Title: Proteins in a mid-weight polysome fraction from unstressed Saccharomyces cerevisiae [1-209 of 839]

BY4741 yeast cultures were crosslinked with formaldehyde before lysis. Cytoplasmic extracts were run on 15–50% sucrose gradients. This third fraction from the start of the monosome peak contains mRNAs loaded with several ribosomes and was analysed by label-free mass spectrometry.

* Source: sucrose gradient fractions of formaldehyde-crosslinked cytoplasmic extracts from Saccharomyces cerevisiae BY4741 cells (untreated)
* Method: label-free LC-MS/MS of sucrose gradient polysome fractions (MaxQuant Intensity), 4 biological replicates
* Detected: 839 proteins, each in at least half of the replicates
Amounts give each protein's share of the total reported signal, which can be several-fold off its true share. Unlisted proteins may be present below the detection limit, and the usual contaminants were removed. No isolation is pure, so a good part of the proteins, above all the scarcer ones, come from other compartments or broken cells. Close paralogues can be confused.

1. RPS3 – Small ribosomal subunit protein uS3	39000 ppm, usual location: cytoplasm
2. RPS18B/RPS18A – Small ribosomal subunit protein uS13B	33000 ppm, usual location: cytoplasm
3. ASC1 – Small ribosomal subunit protein RACK1	33000 ppm, usual location: cytoplasm
4. RPP0 – Large ribosomal subunit protein uL10	28000 ppm, usual location: cytoplasm
5. RPL20B/RPL20A – Large ribosomal subunit protein eL20B	28000 ppm, usual location: cytoplasm
6. RPS20 – Small ribosomal subunit protein uS10	21000 ppm, usual location: cytoplasm
7. RPS5 – Small ribosomal subunit protein uS7	21000 ppm, usual location: cytoplasm
8. RPS11B/RPS11A – Small ribosomal subunit protein uS17B	21000 ppm, usual location: cytoplasm
9. RPL25 – Large ribosomal subunit protein uL23	21000 ppm, usual location: cytoplasm
10. RPS8B/RPS8A – Small ribosomal subunit protein eS8B	21000 ppm, usual location: cytoplasm
11. RPL11B/RPL11A – Large ribosomal subunit protein uL5B	21000 ppm, usual location: cytoplasm and nucleus
12. RPS13 – Small ribosomal subunit protein uS15	21000 ppm, usual location: cytoplasm
13. TEF1 – Elongation factor 1-alpha	20000 ppm, usual location: cytoplasm and cytoskeleton
14. RPS6B/RPS6A – Small ribosomal subunit protein eS6B	20000 ppm, usual location: cytoplasm and nucleus
15. RPL30 – Large ribosomal subunit protein eL30	18000 ppm, usual location: cytoplasm
16. CDC19 – Pyruvate kinase 1	16000 ppm
17. SSZ1 – Ribosome-associated complex subunit SSZ1	16000 ppm, usual location: cytoplasm
18. PGK1 – Phosphoglycerate kinase	15000 ppm, usual location: cytoplasm and mitochondrion
19. PAB1 – Polyadenylate-binding protein, cytoplasmic and nuclear	15000 ppm, usual location: cytoplasm and nucleus
20. RPL12B/RPL12A – Large ribosomal subunit protein uL11B	15000 ppm, usual location: cytoplasm
21. RPS17B/RPS17A – Small ribosomal subunit protein eS17B	15000 ppm, usual location: cytoplasm
22. ENO2 – Enolase 2	14000 ppm, usual location: cytoplasm
23. PDC1 – Pyruvate decarboxylase isozyme 1	14000 ppm, usual location: cytoplasm and nucleus
24. RPS24B/RPS24A – Small ribosomal subunit protein eS24B	14000 ppm, usual location: cytoplasm
25. RPL27A/RPL27B – Large ribosomal subunit protein eL27A	14000 ppm, usual location: cytoplasm
26. RPS16B/RPS16A – Small ribosomal subunit protein uS9B	13000 ppm, usual location: cytoplasm
27. ADH1 – Alcohol dehydrogenase 1	12000 ppm, usual location: cytoplasm
28. RPL23B/RPL23A – Large ribosomal subunit protein uL14B	12000 ppm, usual location: cytoplasm
29. RPL18B/RPL18A – Large ribosomal subunit protein eL18B	12000 ppm, usual location: cytoplasm
30. RPL2B/RPL2A – Large ribosomal subunit protein uL2B	11000 ppm, usual location: cytoplasm
31. RPL16B – Large ribosomal subunit protein uL13B	11000 ppm, usual location: cytoplasm
32. RPS4B/RPS4A – Small ribosomal subunit protein eS4B	11000 ppm, usual location: cytoplasm
33. RPL10 – Large ribosomal subunit protein uL16	11000 ppm, usual location: cytoplasm
34. RPL5 – Large ribosomal subunit protein uL18	11000 ppm, usual location: cytoplasm and nucleus
35. RPL3 – Large ribosomal subunit protein uL3	10000 ppm, usual location: cytoplasm
36. RPS1B – Small ribosomal subunit protein eS1B	9400 ppm, usual location: cytoplasm
37. EFT1 – Elongation factor 2	9000 ppm, usual location: cytoplasm
38. ADE3 – C-1-tetrahydrofolate synthase, cytoplasmic	8700 ppm, usual location: cytoplasm and nucleus
39. RPL1B/RPL1A – Large ribosomal subunit protein uL1B	8600 ppm, usual location: cytoplasm
40. RPL19B/RPL19A – Large ribosomal subunit protein eL19	8500 ppm, usual location: cytoplasm
41. RPS22B/RPS22A – Small ribosomal subunit protein uS8B	8000 ppm, usual location: cytoplasm
42. RPS7A – Small ribosomal subunit protein eS7A	7700 ppm, usual location: cytoplasm and nucleus
43. RPS2 – Small ribosomal subunit protein uS5	7400 ppm, usual location: cytoplasm and nucleus
44. OLA1 – Obg-like ATPase 1	7200 ppm, usual location: cytoplasm
45. RPS15 – Small ribosomal subunit protein uS19	7000 ppm, usual location: cytoplasm
46. RPS12 – Small ribosomal subunit protein eS12	6900 ppm, usual location: cytoplasm
47. YEF3 – Elongation factor 3A	6700 ppm, usual location: cytoplasm and cytosol
48. RPS7B – Small ribosomal subunit protein eS7B	6000 ppm, usual location: cytoplasm and nucleus
49. STM1 – Suppressor protein STM1	6000 ppm, usual location: cytoplasm and nucleus
50. RPS1A – Small ribosomal subunit protein eS1A	6000 ppm, usual location: cytoplasm
51. GPM1 – Phosphoglycerate mutase 1	5600 ppm, usual location: cytoplasm and mitochondrion
52. RPL28 – Large ribosomal subunit protein uL15	5500 ppm, usual location: cytoplasm
53. RPL16A – Large ribosomal subunit protein uL13A	5200 ppm, usual location: cytoplasm
54. RPL38 – Large ribosomal subunit protein eL38	5100 ppm, usual location: cytoplasm
55. RPS27B/RPS27A – Small ribosomal subunit protein eS27B	4900 ppm, usual location: cytoplasm
56. SSB2 – Ribosome-associated molecular chaperone SSB2	4700 ppm, usual location: cytoplasm
57. RPL35B/RPL35A – Large ribosomal subunit protein uL29B	4600 ppm, usual location: cytoplasm
58. TPI1 – Triosephosphate isomerase	4100 ppm
59. RPL43B/RPL43A – Large ribosomal subunit protein eL43B	4100 ppm, usual location: cytoplasm
60. FAS1 – Fatty acid synthase subunit beta	4100 ppm
61. RPS31/RPL40B/RPL40A/… – Ubiquitin-ribosomal protein eS31 fusion protein	4100 ppm, usual location: cytoplasm and nucleus
62. FBA1 – Fructose-bisphosphate aldolase	3900 ppm
63. RPS26A/RPS26B – Small ribosomal subunit protein eS26A	3900 ppm, usual location: cytoplasm
64. TIF1 – ATP-dependent RNA helicase eIF4A	3800 ppm, usual location: cytoplasm
65. RPL22A – Large ribosomal subunit protein eL22A	3400 ppm, usual location: cytoplasm
66. SSB1 – Ribosome-associated molecular chaperone SSB1	3400 ppm, usual location: cytoplasm
67. ZUO1 – Zuotin	3300 ppm, usual location: cytoplasm
68. RPL9A – Large ribosomal subunit protein uL6A	3200 ppm, usual location: cytoplasm
69. RPL32 – Large ribosomal subunit protein eL32	3200 ppm, usual location: cytoplasm
70. FAS2 – Fatty acid synthase subunit alpha	3000 ppm
71. MET6 – 5-methyltetrahydropteroyltriglutamate--homocysteine methyltransferase	2900 ppm
72. RPL33A – Large ribosomal subunit protein eL33A	2600 ppm, usual location: cytoplasm
73. RPL34A/RPL34B – Large ribosomal subunit protein eL34A	2600 ppm, usual location: cytoplasm
74. AHP1 – Peroxiredoxin AHP1	2600 ppm, usual location: cytoplasm
75. RPS28A – Small ribosomal subunit protein eS28A	2600 ppm, usual location: cytoplasm
76. RPL13B – Large ribosomal subunit protein eL13B	2500 ppm, usual location: cytoplasm
77. IMD4 – Inosine-5'-monophosphate dehydrogenase 4	2400 ppm, usual location: cytoplasm
78. RPL6B – Large ribosomal subunit protein eL6B	2400 ppm, usual location: cytoplasm
79. PGI1 – Glucose-6-phosphate isomerase	2400 ppm, usual location: cytoplasm and cytosol
80. ALD6 – Magnesium-activated aldehyde dehydrogenase, cytosolic	2300 ppm, usual location: cytoplasm
81. TDH3 – Glyceraldehyde-3-phosphate dehydrogenase 3	2300 ppm, usual location: cytoplasm and mitochondrion
82. SHM1 – Serine hydroxymethyltransferase, mitochondrial	2300 ppm, usual location: mitochondrion
83. RPS23B/RPS23A – Small ribosomal subunit protein uS12B	2200 ppm, usual location: cytoplasm
84. CLU1 – Clustered mitochondria protein 1	2200 ppm, usual location: cytoplasm
85. IMD3 – Inosine-5'-monophosphate dehydrogenase 3	2100 ppm, usual location: cytoplasm
86. SCP160 – Protein SCP160	2000 ppm, usual location: endoplasmic reticulum and nucleus
87. ACT1 – Actin	1900 ppm, usual location: cytoplasm and cytoskeleton
88. PRT1 – Eukaryotic translation initiation factor 3 subunit B	1900 ppm, usual location: cytoplasm
89. TEF4 – Elongation factor 1-gamma 2	1700 ppm, usual location: cytoplasm
90. RPS9B – Small ribosomal subunit protein uS4B	1700 ppm, usual location: cytoplasm and nucleus
91. ACC1 – Acetyl-CoA carboxylase	1600 ppm, usual location: cytoplasm and endoplasmic reticulum
92. SRO9 – RNA-binding protein SRO9	1600 ppm, usual location: cytoplasm
93. RPS25A/RPS25B – Small ribosomal subunit protein eS25A	1500 ppm, usual location: cytoplasm
94. RPP2A – Large ribosomal subunit protein P2A	1500 ppm, usual location: cytoplasm
95. RPS30B/RPS30A – Small ribosomal subunit protein eS30B	1500 ppm, usual location: cytoplasm
96. RPL15A – Large ribosomal subunit protein eL15A	1500 ppm, usual location: cytoplasm
97. CDC33 – Eukaryotic translation initiation factor 4E	1500 ppm, usual location: cytoplasm and nucleus
98. RPL8B – Large ribosomal subunit protein eL8B	1400 ppm, usual location: cytoplasm
99. RLI1 – Translation initiation factor RLI1	1400 ppm, usual location: cytoplasm and nucleus
100. GCD11 – Eukaryotic translation initiation factor 2 subunit gamma	1400 ppm, usual location: cytoplasm and cytosol
101. MIS1 – C-1-tetrahydrofolate synthase, mitochondrial	1400 ppm, usual location: mitochondrion
102. RPG1 – Eukaryotic translation initiation factor 3 subunit A	1400 ppm, usual location: cytoplasm
103. EFB1 – Elongation factor 1-beta	1400 ppm
104. RPP2B – Large ribosomal subunit protein P2B	1300 ppm, usual location: cytoplasm
105. RPL6A – Large ribosomal subunit protein eL6A	1300 ppm, usual location: cytoplasm
106. VMA1 – V-type proton ATPase catalytic subunit A	1300 ppm, usual location: vacuole
107. EGD2 – Nascent polypeptide-associated complex subunit alpha	1300 ppm, usual location: cytoplasm and nucleus
108. DED1 – ATP-dependent RNA helicase DED1	1200 ppm, usual location: cytoplasm
109. ILV5 – Ketol-acid reductoisomerase, mitochondrial	1200 ppm, usual location: mitochondrion
110. RPS14A – Small ribosomal subunit protein uS11A	1200 ppm, usual location: cytoplasm and nucleus
111. MBF1 – Multiprotein-bridging factor 1	1200 ppm, usual location: cytoplasm and nucleus
112. THS1 – Threonine--tRNA ligase, cytoplasmic	1200 ppm, usual location: cytoplasm
113. SSA2 – Heat shock protein SSA2	1100 ppm, usual location: cytoplasm and secreted
114. NEW1 – [NU+] prion formation protein 1	1100 ppm, usual location: cytoplasm and nucleus
115. RBG1 – Ribosome-interacting GTPase 1	1100 ppm, usual location: cytoplasm
116. PFK1 – ATP-dependent 6-phosphofructokinase subunit alpha	1100 ppm, usual location: cytoplasm and mitochondrion
117. TIF34 – Eukaryotic translation initiation factor 3 subunit I	1100 ppm, usual location: cytoplasm
118. PSA1 – Mannose-1-phosphate guanyltransferase	1100 ppm, usual location: cytoplasm
119. SAH1 – Adenosylhomocysteinase	1000 ppm
120. PFK2 – ATP-dependent 6-phosphofructokinase subunit beta	1000 ppm, usual location: cytoplasm and mitochondrion
121. RPL7A – Large ribosomal subunit protein uL30A	1000 ppm, usual location: cytoplasm
122. URA2 – Multifunctional protein URA2	1000 ppm, usual location: cytoplasm
123. HXK2 – Hexokinase-2	980 ppm
124. GND1 – 6-phosphogluconate dehydrogenase, decarboxylating 1	980 ppm, usual location: cytoplasm
125. NIP1 – Eukaryotic translation initiation factor 3 subunit C	970 ppm, usual location: cytoplasm
126. FPR1 – FK506-binding protein 1	970 ppm, usual location: cytoplasm and mitochondrion
127. TSA1 – Peroxiredoxin TSA1	960 ppm, usual location: cytoplasm
128. RPL24A – Large ribosomal subunit protein eL24A	940 ppm, usual location: cytoplasm
129. VMA2 – V-type proton ATPase subunit B	940 ppm, usual location: vacuole
130. RPS10A/RPS10B – Small ribosomal subunit protein eS10A	930 ppm, usual location: cytoplasm
131. CDC60 – Leucine--tRNA ligase, cytoplasmic	920 ppm, usual location: cytoplasm
132. GUS1 – Glutamate--tRNA ligase, cytoplasmic	920 ppm, usual location: cytoplasm and mitochondrion
133. NAT1 – N-terminal acetyltransferase A complex subunit NAT1	900 ppm, usual location: cytoplasm
134. XRN1 – 5'-3' exoribonuclease 1	890 ppm, usual location: cytoplasm and perinuclear region
135. RPL33B – Large ribosomal subunit protein eL33B	890 ppm, usual location: cytoplasm
136. DPS1 – Aspartate--tRNA ligase, cytoplasmic	880 ppm, usual location: cytoplasm
137. GCN1 – eIF-2-alpha kinase activator GCN1	860 ppm, usual location: cytoplasm
138. CPR1 – Peptidyl-prolyl cis-trans isomerase	850 ppm, usual location: cytoplasm and nucleus
139. SSC1 – Import motor subunit, mitochondrial	840 ppm, usual location: mitochondrion
140. SSE1 – Heat shock protein homolog SSE1	810 ppm, usual location: cytoplasm
141. PDB1 – Pyruvate dehydrogenase E1 component subunit beta, mitochondrial	800 ppm, usual location: mitochondrion
142. HSP60 – Heat shock protein 60, mitochondrial	790 ppm, usual location: mitochondrion
143. SHM2 – Serine hydroxymethyltransferase, cytosolic	770 ppm, usual location: cytoplasm
144. RPL8A – Large ribosomal subunit protein eL8A	750 ppm, usual location: cytoplasm
145. TMA19 – Translationally-controlled tumor protein homolog	740 ppm, usual location: cytoplasm and cytoskeleton
146. RPL9B – Large ribosomal subunit protein uL6B	730 ppm, usual location: cytoplasm
147. SSA1 – Heat shock protein SSA1	720 ppm, usual location: cytoplasm and secreted
148. TIF35 – Eukaryotic translation initiation factor 3 subunit G	700 ppm, usual location: cytoplasm
149. ADO1 – Adenosine kinase	700 ppm
150. SSD1 – Protein SSD1	690 ppm
151. FUN12 – Eukaryotic translation initiation factor 5B	680 ppm, usual location: cytoplasm
152. YGR054W – Eukaryotic translation initiation factor 2A	680 ppm
153. TAL1 – Transaldolase	670 ppm
154. IPP1 – Inorganic pyrophosphatase	660 ppm, usual location: cytoplasm
155. TKL1 – Transketolase 1	660 ppm
156. SEC53 – Phosphomannomutase	650 ppm, usual location: cytoplasm
157. TIF4631 – Eukaryotic initiation factor 4F subunit p150	640 ppm, usual location: cytoplasm and p-body
158. ILS1 – Isoleucine--tRNA ligase, cytoplasmic	580 ppm, usual location: cytoplasm
159. RPL26B – Large ribosomal subunit protein uL24B	570 ppm, usual location: cytoplasm
160. PMA1/PMA2 – Plasma membrane ATPase 1	560 ppm, usual location: cell membrane
161. RPL24B – Large ribosomal subunit protein eL24B	560 ppm, usual location: cytoplasm
162. RPS0B – Small ribosomal subunit protein uS2B	540 ppm, usual location: cytoplasm
163. CYS4 – Cystathionine beta-synthase	520 ppm
164. COF1 – Cofilin	520 ppm, usual location: cytoplasm and cytoskeleton
165. SOD1 – Superoxide dismutase [Cu-Zn]	510 ppm, usual location: cytoplasm and mitochondrion
166. VPS1 – Vacuolar protein sorting-associated protein 1	510 ppm, usual location: cytoplasm and cytoskeleton
167. THR4 – Threonine synthase	510 ppm
168. DIS3 – Exosome complex exonuclease DIS3	510 ppm, usual location: cytoplasm and mitochondrion
169. DBP2 – ATP-dependent RNA helicase DBP2	490 ppm, usual location: cytoplasm and nucleus
170. SUP45 – Eukaryotic peptide chain release factor subunit 1	490 ppm, usual location: cytoplasm
171. GUA1 – GMP synthase [glutamine-hydrolyzing]	470 ppm, usual location: cytoplasm and cytosol
172. CYS3 – Cystathionine gamma-lyase	470 ppm, usual location: cytoplasm
173. ETR1 – Enoyl-[acyl-carrier-protein] reductase, mitochondrial	470 ppm, usual location: mitochondrion
174. CAP1 – F-actin-capping protein subunit alpha	470 ppm, usual location: cytoplasm and cytoskeleton
175. BMH1 – Protein BMH1	460 ppm
176. BFR1 – Nuclear segregation protein BFR1	460 ppm
177. RPL17A – Large ribosomal subunit protein uL22A	450 ppm, usual location: cytoplasm
178. SBP1 – Single-stranded nucleic acid-binding protein	450 ppm, usual location: cytoplasm and nucleus
179. ARB1 – ABC transporter ATP-binding protein ARB1	450 ppm, usual location: cytoplasm and nucleus
180. HSC82 – ATP-dependent molecular chaperone HSC82	440 ppm, usual location: cytoplasm and mitochondrion
181. HOM6 – Homoserine dehydrogenase	430 ppm
182. SES1 – Serine--tRNA ligase, cytoplasmic	410 ppm, usual location: cytoplasm and cytosol
183. GDH1 – NADP-specific glutamate dehydrogenase 1	410 ppm
184. TYS1 – Tyrosine--tRNA ligase, cytoplasmic	410 ppm, usual location: cytoplasm and nucleus
185. ENO1 – Enolase 1	400 ppm, usual location: cytoplasm
186. VAS1 – Valine--tRNA ligase, mitochondrial	390 ppm, usual location: cytoplasm and mitochondrion
187. CAM1 – Elongation factor 1-gamma 1	390 ppm, usual location: cytoplasm and nucleus
188. DED81 – Asparagine--tRNA ligase, cytoplasmic	380 ppm, usual location: cytoplasm and cytosol
189. UGP1 – UTP--glucose-1-phosphate uridylyltransferase	370 ppm
190. ATP1 – ATP synthase subunit alpha, mitochondrial	370 ppm, usual location: mitochondrion
191. RPS29A – Small ribosomal subunit protein uS14A	370 ppm, usual location: cytoplasm
192. RPL17B – Large ribosomal subunit protein uL22B	360 ppm, usual location: cytoplasm
193. GLN1 – Glutamine synthetase	360 ppm, usual location: cytoplasm
194. KAP123 – Importin subunit beta-4	350 ppm, usual location: cytoplasm and nucleus
195. YDR341C – Arginine--tRNA ligase, cytoplasmic	350 ppm, usual location: cytoplasm and cytosol
196. ARO8 – Aromatic/aminoadipate aminotransferase 1	340 ppm, usual location: cytoplasm
197. SUI3 – Eukaryotic translation initiation factor 2 subunit beta	340 ppm, usual location: cytoplasm and cytosol
198. ATP2 – ATP synthase subunit beta, mitochondrial	340 ppm, usual location: mitochondrion
199. YHR020W – Putative proline--tRNA ligase YHR020W	330 ppm
200. TIF5 – Eukaryotic translation initiation factor 5	330 ppm
201. KRS1 – Lysine--tRNA ligase, cytoplasmic	330 ppm, usual location: cytoplasm
202. ERG10 – Acetyl-CoA acetyltransferase	330 ppm, usual location: cytoplasm and cytosol
203. GRS1 – Glycine--tRNA ligase 1, mitochondrial	330 ppm, usual location: cytoplasm and mitochondrion
204. CCT8 – T-complex protein 1 subunit theta	320 ppm, usual location: cytoplasm
205. ALA1 – Alanine--tRNA ligase, mitochondrial	320 ppm, usual location: cytoplasm and mitochondrion
206. YRA1 – RNA annealing protein YRA1	320 ppm, usual location: nucleus
207. MMF1 – Protein MMF1, mitochondrial	320 ppm, usual location: mitochondrion
208. RPS21B – Small ribosomal subunit protein eS21B	310 ppm, usual location: cytoplasm
209. FKS1 – 1,3-beta-glucan synthase component FKS1	310 ppm, usual location: mitochondrion and cell membrane

Ribosomal proteins fill most of the top positions, with uS3 leading, and glycolytic enzymes rank lower than in the monosome fraction. Translation factors, PAB1, the RAC chaperone SSZ1 and STM1 accompany the ribosomes. ADE3 and OLA1 remain among the more prominent non-ribosomal proteins.